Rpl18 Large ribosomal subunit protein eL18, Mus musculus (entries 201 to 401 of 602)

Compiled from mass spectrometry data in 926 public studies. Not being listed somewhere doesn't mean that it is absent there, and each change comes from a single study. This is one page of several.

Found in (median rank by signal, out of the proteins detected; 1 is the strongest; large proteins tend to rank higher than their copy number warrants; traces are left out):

N9 microglia — no. 500 of 6300 (1 study)
B16-F10 cells — no. 560 of 7400 (1 study)
cerebellum — no. 400 of 3600 (11 studies, middle half 300 to 540)
podocytes — no. 490 of 5500 (2 studies, 330 to 650)
intestinal dendritic cells — no. 160 of 580 (1 study)
MII oocytes — no. 410 of 3800 (4 studies, 290 to 620)
AML cells — no. 500 of 5600 (1 study)
right ventricle — no. 470 of 4800 (4 studies, 290 to 1000)
colonic mucus — no. 260 of 1500 (1 study)
cerebral microvessels — no. 330 of 2300 (1 study)
full-grown oocytes — no. 400 of 3200 (2 studies, 200 to 590)
muscle satellite cells — no. 370 of 2700 (1 study)
inhibitory forebrain neurons — no. 440 of 3800 (1 study)
brain endothelial cells — no. 430 of 3700 (6 studies, 330 to 770)
left atrium — no. 520 of 5300 (2 studies, 260 to 780)
right atrium — no. 530 of 5500 (2 studies, 260 to 800)
humerus — no. 110 of 240 (1 study)
dorsal root ganglion — no. 640 of 7900 (3 studies, 430 to 930)
triceps brachii muscle — no. 330 of 2000 (1 study)
bone marrow inflammatory monocytes — no. 600 of 6700 (1 study)
NCU10K cells — no. 440 of 3600 (1 study)
left ventricle — no. 510 of 4700 (6 studies, 260 to 970)
forearm bone — no. 600 of 6400 (1 study)
lung — no. 540 of 5000 (21 studies, middle half 300 to 660)
submandibular gland — no. 480 of 3900 (1 study)
dentate gyrus — no. 480 of 3800 (2 studies, 210 to 750)
type II pneumocytes — no. 310 of 1600 (1 study)
lymph node fibroblastic reticular cells — no. 410 of 2800 (1 study)
primary hepatocytes — no. 550 of 4900 (2 studies, 200 to 900)
blood myeloid cells — no. 610 of 6000 (1 study)
morula — no. 460 of 3300 (3 studies, 130 to 1000)
olfactory bulb — no. 480 of 3600 (3 studies, 410 to 1800)
colon epithelium (Mus musculus with Citrobacter rodentium) — no. 640 of 6300 (1 study)
brown adipose tissue — no. 500 of 3800 (12 studies, middle half 410 to 640)
cortical astrocytes — no. 510 of 3900 (2 studies, 240 to 770)
spinal cord stem cell cultures — no. 580 of 4900 (1 study)
kidney — no. 580 of 4800 (26 studies, middle half 340 to 880)
Th2 cells — no. 710 of 7200 (2 studies, 380 to 1000)
pericytes — no. 610 of 5000 (1 study)
lymph node T cells — no. 720 of 7000 (1 study)
back skin dermis — no. 380 of 1900 (1 study)
cortical projection neurons — no. 330 of 1400 (1 study)
cornea — no. 280 of 1000 (2 studies, 120 to 440)
striatum — no. 640 of 4700 (11 studies, middle half 480 to 1200)
heart left ventricle — no. 610 of 4200 (5 studies, 540 to 2500)
neural retina — no. 760 of 6200 (2 studies, 330 to 1200)
blood plasma — no. 480 of 2400 (1 study)
retina — no. 540 of 3000 (16 studies, middle half 370 to 900)
spinal cord — no. 560 of 3300 (6 studies, 270 to 860)
brainstem — no. 690 of 5000 (2 studies, 280 to 1100)
sciatic nerve — no. 790 of 6400 (5 studies, 330 to 1300)
skeletal muscle — no. 560 of 3200 (16 studies, middle half 410 to 660)
hepatocellular carcinoma tumor — no. 330 of 1100 (1 study)
saliva — no. 530 of 2700 (1 study)
colon epithelial cells — no. 700 of 4700 (5 studies, 120 to 1900)
motor cortex — no. 460 of 2100 (1 study)
femur — no. 810 of 6200 (1 study)
spleen T cells — no. 600 of 3300 (1 study)
gonadal white adipose tissue — no. 340 of 1000 (1 study)
glomeruli — no. 1000 of 9700 (1 study)
KP-1 cells — no. 640 of 3600 (1 study)
pulmonary artery smooth muscle cells — no. 500 of 2200 (1 study)
forebrain — no. 720 of 4700 (2 studies, 640 to 810)
bone marrow myeloid cells — no. 180 of 300 (1 study)
astrocytes — no. 890 of 6800 (2 studies, 410 to 1400)
hippocampal slice culture — no. 450 of 1800 (1 study)
heart endothelial cells — no. 320 of 820 (1 study)
intestine — no. 860 of 6000 (4 studies, 230 to 1100)
adipose tissue — no. 900 of 6500 (1 study)
B16 cells — no. 840 of 5600 (1 study)
tendon — no. 540 of 2300 (3 studies, 100 to 1300)
subcutaneous adipose tissue — no. 890 of 6200 (2 studies, 660 to 1100)
mixed forebrain culture — no. 660 of 3300 (1 study)
visceral adipose tissue — no. 920 of 6300 (2 studies, 630 to 1200)
LLC cells — no. 860 of 5500 (1 study)
aorta — no. 610 of 2800 (6 studies, 460 to 1300)
gastrocnemius muscle — no. 660 of 3100 (6 studies, 320 to 1500)
soleus muscle — no. 700 of 3500 (8 studies, middle half 660 to 750)
sublingual gland — no. 750 of 3900 (1 study)
lung neutrophils — no. 780 of 4200 (1 study)
ovary — no. 1000 of 6900 (2 studies, 640 to 1400)
liver sinusoidal endothelial cells — no. 990 of 6500 (1 study)
heart — no. 720 of 3400 (37 studies, middle half 500 to 970)
cultured hippocampal neurons — no. 830 of 4400 (1 study)
activated splenocytes — no. 890 of 5000 (1 study)
cardiomyocytes — no. 530 of 1800 (3 studies, 380 to 690)
pancreatic ductal adenocarcinoma xenograft (Homo sapiens with Mus musculus) — no. 660 of 2800 (1 study)
tear fluid — no. 460 of 1300 (2 studies, 380 to 540)
quadriceps muscle — no. 710 of 3100 (3 studies, 340 to 1100)
sperm — no. 840 of 4200 (3 studies, 740 to 1200)
hippocampal graft (Homo sapiens with Mus musculus) — no. 1100 of 7600 (1 study)
tibialis anterior muscle — no. 580 of 2000 (3 studies, 270 to 1000)
lens fiber cells — no. 630 of 2300 (1 study)
trachea — no. 470 of 1300 (1 study)
frontal cortex — no. 860 of 4200 (3 studies, 530 to 920)
extensor digitorum longus muscle — no. 770 of 3400 (2 studies, 640 to 900)
aortic root — no. 660 of 2400 (1 study)
epididymal white adipose tissue — no. 920 of 4800 (5 studies, 270 to 2200)
embryonic heart ventricle — no. 300 of 500 (1 study)
spinal cord neural stem cells — no. 1000 of 5400 (1 study)
round spermatids — no. 1100 of 6100 (2 studies, 330 to 1800)
hippocampus — no. 880 of 4100 (43 studies, middle half 680 to 1500)
B cells — no. 1100 of 6000 (3 studies, 440 to 4300)
middle cerebral artery — no. 460 of 1100 (1 study)
cardiac endothelial cells — no. 650 of 2100 (1 study)
ear dermis — no. 630 of 2000 (1 study)
lens — no. 790 of 3100 (2 studies, 290 to 1300)
TtT/GF cells — no. 630 of 2000 (1 study)
1-cell embryo — no. 710 of 2500 (1 study)
heart infarct border zone — no. 780 of 2900 (1 study)
lung endothelial cells — no. 440 of 900 (1 study)
brain — no. 1100 of 5300 (41 studies, middle half 720 to 1500)
cerebral cortex — no. 990 of 4400 (16 studies, middle half 580 to 1700)
Hoxb8-FL cells — no. 760 of 2600 (1 study)
cochlea — no. 580 of 1500 (1 study)
hypothalamus — no. 940 of 3900 (9 studies, middle half 820 to 1100)
embryo head — no. 1300 of 7400 (1 study)
KPK cells — no. 930 of 3700 (1 study)
kidney cortex — no. 650 of 1700 (2 studies, 180 to 1100)
suprachiasmatic nucleus — no. 610 of 1500 (1 study)
gastric epithelial cells — no. 1000 of 4400 (1 study)
hepatocytes — no. 990 of 3900 (5 studies, 130 to 1400)
lacrimal gland — no. 600 of 1500 (1 study)
medial prefrontal cortex — no. 800 of 2400 (1 study)
muscle — no. 990 of 3500 (3 studies, 390 to 1000)
flexor digitorum brevis muscle — no. 680 of 1700 (1 study)
MH22a cells — no. 1400 of 6300 (1 study)
alveolar type 2 cells — no. 1100 of 3700 (1 study)
cortical neurons (Mus musculus with West Nile virus) — no. 1200 of 4800 (1 study)
superior mesenteric artery — no. 890 of 2400 (1 study)
prefrontal cortex — no. 1400 of 5600 (4 studies, 1100 to 1900)
Th17 cells — no. 1300 of 4600 (2 studies, 96 to 2400)
bronchoalveolar lavage fluid — no. 820 of 1900 (2 studies, 710 to 930)
small mesenteric artery — no. 620 of 1100 (1 study)
cortex — no. 960 of 2500 (3 studies, 630 to 1100)
skeletal muscle endothelial cells — no. 540 of 810 (1 study)
liver endothelial cells — no. 1200 of 4100 (1 study)
skeletal muscle fibers — no. 790 of 1600 (2 studies, 440 to 1100)
ML-1 cells — no. 1700 of 7000 (1 study)
E0771 cells — no. 1600 of 6000 (1 study)
cortico-hippocampal neurons — no. 1200 of 3800 (1 study)
urine — no. 910 of 2000 (1 study)
cerebrospinal fluid — no. 940 of 2000 (2 studies)
ventral tegmental area — no. 1200 of 3200 (1 study)
2-cell embryo — no. 1000 of 2200 (1 study)
blood basophils — no. 1400 of 3700 (1 study)
synovial fluid — no. 1000 of 2000 (1 study)
thalamus — no. 2200 of 8800 (1 study)
muscle-tendon junction — no. 1400 of 3400 (1 study)
monocytic MDSCs — no. 1100 of 1900 (1 study)
nucleus accumbens — no. 1100 of 1900 (3 studies, 540 to 1600)
dorsal root ganglion macrophages — no. 1100 of 1900 (1 study)
rectus femoris muscle — no. 1400 of 2700 (1 study)
diaphragm — no. 2100 of 6100 (1 study)
activated T cells — no. 1400 of 2300 (1 study)
lung fibroblasts — no. 3200 of 7100 (1 study)
skin fibroblasts — no. 2800 of 5400 (1 study)
mammary xenograft tumor (Homo sapiens with Mus musculus) — no. 5600 of 8100 (1 study)

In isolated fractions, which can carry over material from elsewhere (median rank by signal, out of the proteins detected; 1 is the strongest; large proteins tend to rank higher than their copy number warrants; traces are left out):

Engelbreth-Holm-Swarm sarcoma, extracellular matrix — no. 12 of 1600 (1 study)
forebrain, ribosome-enriched fraction — no. 7 of 400 (1 study)
neocortex, 80S ribosomes — no. 22 of 2200 (1 study)
small intestinal epithelial cells, cytosol — no. 33 of 4900 (1 study)
neocortex, polysomes — no. 22 of 2000 (1 study)
mesothelial cells, cytosol — no. 33 of 4200 (1 study)
frontal cortex, synaptosomes — no. 28 of 3000 (1 study)
bone marrow, cytoplasm — no. 45 of 7300 (1 study)
thymus, ribosomes — no. 9 of 230 (1 study)
pluripotent stem cells, chromatin — no. 45 of 5600 (1 study)
mesothelial cells, membranes — no. 53 of 6000 (1 study)
kidney, ribosomes — no. 14 of 310 (1 study)
pachytene/diplotene/diakinesis spermatocytes, chromatin — no. 40 of 2000 (1 study)
GT1-7 cells, light organelle pellet — no. 53 of 3500 (1 study)
splenic dendritic cells, intracellular compartment — no. 35 of 1500 (1 study)
B16-F10 cells, protein aggregates — no. 38 of 1400 (1 study)
hepatic stellate cells, cytosol — no. 60 of 3100 (1 study)
small intestinal epithelial cells, membranes — no. 87 of 6400 (1 study)
4T1 cells, small extracellular vesicles — no. 64 of 3300 (2 studies, 43 to 86)
stem cells, chromatin — no. 74 of 4300 (1 study)
brain, extracellular vesicles — no. 54 of 2300 (2 studies, 33 to 76)
leptotene/zygotene spermatocytes, chromatin — no. 48 of 1700 (1 study)
liver, ribosomes — no. 21 of 280 (1 study)
cortical neuron soma, soma — no. 98 of 5800 (1 study)
brain microvessels, microvascular fragments — no. 120 of 9100 (1 study)
cancer-associated fibroblasts, culture medium — no. 77 of 3400 (1 study)
embryonic tissues, ribosomes — no. 33 of 570 (1 study)
pancreas, extracellular matrix-enriched fraction — no. 48 of 1200 (1 study)
Neuro-2a cells, soluble fraction — no. 49 of 1300 (1 study)
embryonic stem cells, mitotic chromosomes — no. 80 of 3100 (1 study)
embryonic stem cells, acid-extracted histones — no. 53 of 1200 (1 study)
RAW264.7 cells, exosomes — no. 45 of 790 (1 study)
brain, ribosomes — no. 31 of 340 (1 study)
C2C12 cells, cytoplasm — no. 150 of 6900 (1 study)
embryonic stem cells, chromatin — no. 110 of 3400 (6 studies, 29 to 760)
hepatic stellate cells, membranes — no. 120 of 3900 (1 study)
Neuro-2a cells, insoluble fraction — no. 56 of 800 (1 study)
MC3T3-E1 cells, matrix vesicles — no. 83 of 1600 (1 study)
embryonic stem cells, ribosome-associated proteins — no. 57 of 730 (1 study)
GT1-7 cells, mitochondria — no. 120 of 3400 (1 study)
bone marrow, membranes — no. 200 of 8500 (1 study)
inferior colliculus, synaptosome-enriched P2 fraction — no. 150 of 4700 (1 study)
embryonic stem cells, cytosol — no. 130 of 3300 (1 study)